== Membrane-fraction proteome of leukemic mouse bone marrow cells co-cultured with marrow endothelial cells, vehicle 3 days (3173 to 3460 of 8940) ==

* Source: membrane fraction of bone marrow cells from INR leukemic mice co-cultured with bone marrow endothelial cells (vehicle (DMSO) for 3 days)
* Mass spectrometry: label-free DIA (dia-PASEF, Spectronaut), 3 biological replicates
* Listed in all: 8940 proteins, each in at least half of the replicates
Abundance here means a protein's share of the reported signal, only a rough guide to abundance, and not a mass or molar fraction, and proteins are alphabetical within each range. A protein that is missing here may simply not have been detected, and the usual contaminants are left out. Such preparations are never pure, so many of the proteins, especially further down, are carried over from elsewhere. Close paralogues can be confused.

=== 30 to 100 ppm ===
symbol	name
Abhd14b	Putative protein-lysine deacylase ABHD14B
Acap1	Arf-GAP with coiled-coil, ANK repeat and PH domain-containing protein 1
Afdn	Afadin
Ago1	Protein argonaute-1
Ahctf1	Protein ELYS
Aip	AH receptor-interacting protein
Alg6	Dolichyl pyrophosphate Man9GlcNAc2 alpha-1,3-glucosyltransferase
Antxr2	Anthrax toxin receptor 2
Ap3m1	AP-3 complex subunit mu-1
Apeh	Acylamino-acid-releasing enzyme
Appl1	DCC-interacting protein 13-alpha
Arid4a	AT-rich interactive domain-containing protein 4A
Arl5a	ADP-ribosylation factor-like protein 5A
Atg7	Ubiquitin-like modifier-activating enzyme ATG7
Atp13a3	Polyamine-transporting ATPase 13A3
Atpaf1	ATP synthase mitochondrial F1 complex assembly factor 1
B3galt6	Beta-1,3-galactosyltransferase 6
B4gat1	Beta-1,4-glucuronyltransferase 1
Bcr	Breakpoint cluster region protein
Bet1l	BET1-like protein
Birc6	Dual E2 ubiquitin-conjugating enzyme/E3 ubiquitin-protein ligase BIRC6
Bles03	UPF0696 protein C11orf68 homolog
Bltp2	Bridge-like lipid transfer protein family member 2
Bola2	BolA-like protein 2
Brix1	Ribosome biogenesis protein BRX1 homolog
Brox	BRO1 domain-containing protein BROX
Brpf3	Bromodomain and PHD finger-containing protein 3
Btf3l4	Transcription factor BTF3 homolog 4
Bysl	Bystin
C1galt1	Glycoprotein-N-acetylgalactosamine 3-beta-galactosyltransferase 1
Cand2	Cullin-associated NEDD8-dissociated protein 2
Carnmt1	Carnosine N-methyltransferase
Cbx1	Chromobox protein homolog 1
Cc2d1b	Coiled-coil and C2 domain-containing protein 1B
Ccdc25	Coiled-coil domain-containing protein 25
Ccnt1	Cyclin-T1
Cd300a	CMRF35-like molecule 8
Cd82	CD82 antigen
Cdc23	Cell division cycle protein 23 homolog
Cdk5	Cyclin-dependent kinase 5
Celf1	CUGBP Elav-like family member 1
Cfdp1	Craniofacial development protein 1
Chid1	Chitinase domain-containing protein 1
Chlsn	Cholesin
Chmp2b	Charged multivesicular body protein 2b
Chmp3	Charged multivesicular body protein 3
Cldn5	Claudin-5
Clec2d	C-type lectin domain family 2 member D
Clip1	CAP-Gly domain-containing linker protein 1
Cmpk2	UMP-CMP kinase 2, mitochondrial
Cmtr1	Cap-specific mRNA (nucleoside-2'-O-)-methyltransferase 1
Cnep1r1	Nuclear envelope phosphatase-regulatory subunit 1
Commd5	COMM domain-containing protein 5
Cope	Coatomer subunit epsilon
Crlf2	Cytokine receptor-like factor 2
Cryzl1	Quinone oxidoreductase-like protein 1
Csnk1a1	Casein kinase I isoform alpha
Ctc1	CST complex subunit CTC1
Ctdnep1	CTD nuclear envelope phosphatase 1
Ctss	Cathepsin S
Cyp4f14	Leukotriene-B4 omega-hydroxylase 3
Cyp4f3	Cytochrome P450 4F3
Daam1	Disheveled-associated activator of morphogenesis 1
Dalrd3	DALR anticodon-binding domain-containing protein 3
Dctn4	Dynactin subunit 4
Ddx20	Probable ATP-dependent RNA helicase DDX20
Ddx51	ATP-dependent RNA helicase DDX51
Decr2	Peroxisomal 2,4-dienoyl-CoA reductase [(3E)-enoyl-CoA-producing]
Dipk1b	Divergent protein kinase domain 1B
Disp2	Protein dispatched homolog 2
Dnajb6	DnaJ homolog subfamily B member 6
Dnajc19	Mitochondrial import inner membrane translocase subunit TIM14
Dok3	Docking protein 3
Dpp9	Dipeptidyl peptidase 9
Dstn	Destrin
Dym	Dymeclin
Dynlt1	Dynein light chain Tctex-type 1
Ears2	Nondiscriminating glutamyl-tRNA synthetase EARS2, mitochondrial
Edf1	Endothelial differentiation-related factor 1
Eea1	Early endosome antigen 1
Ehbp1l1	EH domain-binding protein 1-like protein 1
Eif5	Eukaryotic translation initiation factor 5
Elmod2	ELMO domain-containing protein 2
Eloc	Elongin-C
Ephb4	Ephrin type-B receptor 4
Eps15	Epidermal growth factor receptor substrate 15
Exosc9	Exosome complex component RRP45
Fam136a	Protein FAM136A
Fam241a	Uncharacterized protein FAM241A
Fam98a	Protein FAM98A
Fbxo38	F-box only protein 38
Fip1l1	Pre-mRNA 3'-end-processing factor FIP1
Fkbp11	Peptidyl-prolyl cis-trans isomerase FKBP11
Flt3	Receptor-type tyrosine-protein kinase FLT3
Ftsj3	pre-rRNA 2'-O-ribose RNA methyltransferase FTSJ3
Galc	Galactocerebrosidase
Gale	UDP-glucose 4-epimerase
Gapvd1	GTPase-activating protein and VPS9 domain-containing protein 1
Gatad2b	Transcriptional repressor p66-beta
Gatb	Glutamyl-tRNA(Gln) amidotransferase subunit B, mitochondrial
Get4	Golgi to ER traffic protein 4 homolog
Ggcx	Vitamin K-dependent gamma-carboxylase
Gigyf2	GRB10-interacting GYF protein 2
Gimap1	GTPase IMAP family member 1
Gnpnat1	Glucosamine 6-phosphate N-acetyltransferase
Golph3l	Golgi phosphoprotein 3-like
Gpc1	Glypican-1
Gss	Glutathione synthetase
Gtf2f1	General transcription factor IIF subunit 1
Gtpbp3	5-taurinomethyluridine-[tRNA] synthase subunit GTPB3, mitochondrial
Gtpbp4	GTP-binding protein 4
Hagh	Hydroxyacylglutathione hydrolase, mitochondrial
Hddc2	5'-deoxynucleotidase HDDC2
Helb	DNA helicase B
Hmbs	Porphobilinogen deaminase
Htt	Huntingtin
Ik	Protein Red
Ints11	Integrator complex subunit 11
Ints9	Integrator complex subunit 9
Irf3	Interferon regulatory factor 3
Isca1	Iron-sulfur cluster assembly 1 homolog, mitochondrial
Itch	E3 ubiquitin-protein ligase Itchy
Itga1	Integrin alpha-1
Itgad	Integrin alpha-D
Jmjd6	Bifunctional arginine demethylase and lysyl-hydroxylase JMJD6
Jtb	Protein JTB
Kat5	Histone acetyltransferase KAT5
Keap1	Kelch-like ECH-associated protein 1
Kif11	Kinesin-like protein KIF11
Larp4	La-related protein 4
Larp7	La-related protein 7
Llgl1	Lethal(2) giant larvae protein homolog 1
Lmbrd1	Lysosomal cobalamin transport escort protein LMBD1
Lrrc57	Leucine-rich repeat-containing protein 57
Lrrc8a	Volume-regulated anion channel subunit LRRC8A
Ltn1	E3 ubiquitin-protein ligase listerin
Lypla2	Acyl-protein thioesterase 2
Map2k4	Dual specificity mitogen-activated protein kinase kinase 4
Map4k4	Mitogen-activated protein kinase kinase kinase kinase 4
Mapk14	Mitogen-activated protein kinase 14
Mapkapk3	MAP kinase-activated protein kinase 3
Marchf6	E3 ubiquitin-protein ligase MARCHF6
Mars2	Methionine--tRNA ligase, mitochondrial
Mbnl1	Muscleblind-like protein 1
Mcl1	Induced myeloid leukemia cell differentiation protein Mcl-1 homolog
Mcub	Calcium uniporter regulatory subunit MCUb, mitochondrial
Mcur1	Mitochondrial calcium uniporter regulator 1
Med12	Mediator of RNA polymerase II transcription subunit 12
Med17	Mediator of RNA polymerase II transcription subunit 17
Mettl26	Methyltransferase-like 26
Mgme1	Mitochondrial genome maintenance exonuclease 1
Mlycd	Malonyl-CoA decarboxylase, mitochondrial
Mov10	Putative helicase MOV-10
Mpv17	Mitochondrial inner membrane protein Mpv17
Mrps11	Small ribosomal subunit protein uS11m
Mrps5	Small ribosomal subunit protein uS5m
Mtatp6	ATP synthase F(0) complex subunit a
Mtnd1	NADH-ubiquinone oxidoreductase chain 1
Myb	Transcriptional activator Myb
Myo1f	Unconventional myosin-If
Ncaph	Condensin complex subunit 2
Nck1	SH2/SH3 adapter protein Nck1
Ndufa3	NADH dehydrogenase [ubiquinone] 1 alpha subcomplex subunit 3
Nedd4l	E3 ubiquitin-protein ligase NEDD4-like
Nelfb	Negative elongation factor B
Nherf2	Na(+)/H(+) exchange regulatory cofactor NHE-RF2
Nhp2	H/ACA ribonucleoprotein complex subunit 2
Niban1	Protein Niban 1
Nip7	60S ribosome subunit biogenesis protein NIP7 homolog
Nkiras2	NF-kappa-B inhibitor-interacting Ras-like protein 2
Nol6	Nucleolar protein 6
Nop14	Nucleolar protein 14
Nop9	Nucleolar protein 9
Npm3	Nucleoplasmin-3
Nqo2	Ribosyldihydronicotinamide dehydrogenase [quinone]
Nrros	Transforming growth factor beta activator LRRC33
Ntmt1	N-terminal Xaa-Pro-Lys N-methyltransferase 1
Oga	Protein O-GlcNAcase
Osgep	tRNA N6-adenosine threonylcarbamoyltransferase
Pdcd11	Protein RRP5 homolog
Pdpr	Pyruvate dehydrogenase phosphatase regulatory subunit, mitochondrial
Pex11g	Peroxisomal membrane protein 11C
Pgls	6-phosphogluconolactonase
Phpt1	14 kDa phosphohistidine phosphatase
Pias4	E3 SUMO-protein ligase PIAS4
Pigx	GPI alpha-1,4-mannosyltransferase I, stabilizing subunit
Pik3ap1	Phosphoinositide 3-kinase adapter protein 1
Pik3cg	Phosphatidylinositol 4,5-bisphosphate 3-kinase catalytic subunit gamma isoform
Pip4k2b	Phosphatidylinositol 5-phosphate 4-kinase type-2 beta
Plekho2	Pleckstrin homology domain-containing family O member 2
Plpp2	Phospholipid phosphatase 2
Pmvk	Phosphomevalonate kinase
Pnpo	Pyridoxine-5'-phosphate oxidase
Pold3	DNA polymerase delta subunit 3
Pole3	DNA polymerase epsilon subunit 3
Polg	DNA polymerase subunit gamma-1
Polr1c	DNA-directed RNA polymerases I and III subunit RPAC1
Polr2h	DNA-directed RNA polymerases I, II, and III subunit RPABC3
Ppm1f	Protein phosphatase 1F
Ppp3cb	Serine/threonine-protein phosphatase 2B catalytic subunit beta isoform
Ppp6r1	Serine/threonine-protein phosphatase 6 regulatory subunit 1
Ppp6r3	Serine/threonine-protein phosphatase 6 regulatory subunit 3
Prkaa1	5'-AMP-activated protein kinase catalytic subunit alpha-1
Prkaca	cAMP-dependent protein kinase catalytic subunit alpha
Prrc2a	Protein PRRC2A
Psmg2	Proteasome assembly chaperone 2
Ptbp2	Polypyrimidine tract-binding protein 2
Ptgs1	Prostaglandin G/H synthase 1
Ptk2b	Protein-tyrosine kinase 2-beta
Ptpn7	Tyrosine-protein phosphatase non-receptor type 7
Pus7	Pseudouridylate synthase 7 homolog
Pycr1	Pyrroline-5-carboxylate reductase 1, mitochondrial
Pyroxd2	Pyridine nucleotide-disulfide oxidoreductase domain-containing protein 2
Q8VE95	UPF0598 protein C8orf82 homolog
Q91WE4	UPF0729 protein C18orf32 homolog
Rab12	Ras-related protein Rab-12
Rab23	Ras-related protein Rab-23
Rab33b	Ras-related protein Rab-33B
Rab43	Ras-related protein Rab-43
Rab7b	Ras-related protein Rab-7b
Rabl6	Rab-like protein 6
Rasa4	Ras GTPase-activating protein 4
Rbm14	RNA-binding protein 14
Rce1	CAAX prenyl protease 2
Rdh10	Retinol dehydrogenase 10
Rfc4	Replication factor C subunit 4
Rhof	Rho-related GTP-binding protein RhoF
Ric8a	Chaperone Ric-8A
Rida	2-iminobutanoate/2-iminopropanoate deaminase
Ripor2	Rho family-interacting cell polarization regulator 2
Rmnd1	Required for meiotic nuclear division protein 1 homolog
Rnaseh2c	Ribonuclease H2 subunit C
Rock2	Rho-associated protein kinase 2
Rptor	Regulatory-associated protein of mTOR
Rufy1	RUN and FYVE domain-containing protein 1
Sco1	Protein SCO1 homolog, mitochondrial
Senp3	Sentrin-specific protease 3
Sgms1	Phosphatidylcholine:ceramide cholinephosphotransferase 1
Sidt2	SID1 transmembrane family member 2
Slc12a7	Solute carrier family 12 member 7
Slc22a3	Solute carrier family 22 member 3
Slc25a30	Kidney mitochondrial carrier protein 1
Slc35a1	CMP-sialic acid transporter
Slc35e1	Solute carrier family 35 member E1
Smad2	Mothers against decapentaplegic homolog 2
Smpdl3a	Cyclic GMP-AMP phosphodiesterase SMPDL3A
Sms	Spermine synthase
Snap47	Synaptosomal-associated protein 47
Soat1	Sterol O-acyltransferase 1
Son	Protein SON
Spg7	Mitochondrial inner membrane m-AAA protease component paraplegin
Spn	Leukosialin
Spr	Sepiapterin reductase
Sqstm1	Sequestosome-1
St3gal2	CMP-N-acetylneuraminate-beta-galactosamide-alpha-2,3-sialyltransferase 2
Stk38	Serine/threonine-protein kinase 38
Suco	SUN domain-containing ossification factor
Supt5h	Transcription elongation factor SPT5
Synpo	Synaptopodin
Tax1bp3	Tax1-binding protein 3
Tbc1d10c	Carabin
Tbc1d17	TBC1 domain family member 17
Tbc1d9b	TBC1 domain family member 9B
Tcn2	Transcobalamin-2
Thoc3	THO complex subunit 3
Tkfc	Triokinase/FMN cyclase
Tm6sf1	Transmembrane 6 superfamily member 1
Tma7	Translation machinery-associated protein 7
Tmem14c	Transmembrane protein 14C
Tmem179b	Transmembrane protein 179B
Tmem192	Transmembrane protein 192
Tmem68	DGAT1/2-independent enzyme synthesizing storage lipids
Tns1	Tensin-1
Trappc11	Trafficking protein particle complex subunit 11
Uap1	UDP-N-acetylhexosamine pyrophosphorylase
Uba3	NEDD8-activating enzyme E1 catalytic subunit
Ubap2	Ubiquitin-associated protein 2
Ubash3a	Ubiquitin-associated and SH3 domain-containing protein A
Ube2e1	Ubiquitin-conjugating enzyme E2 E1
Ubr5	E3 ubiquitin-protein ligase UBR5
Uvrag	UV radiation resistance-associated protein
Uxs1	UDP-glucuronic acid decarboxylase 1
Vps28	Vacuolar protein sorting-associated protein 28 homolog
Vwf	von Willebrand factor
Wdr77	Methylosome protein WDR77
Xpo6	Exportin-6
Ylpm1	YLP motif-containing protein 1
Zdhhc6	Palmitoyltransferase ZDHHC6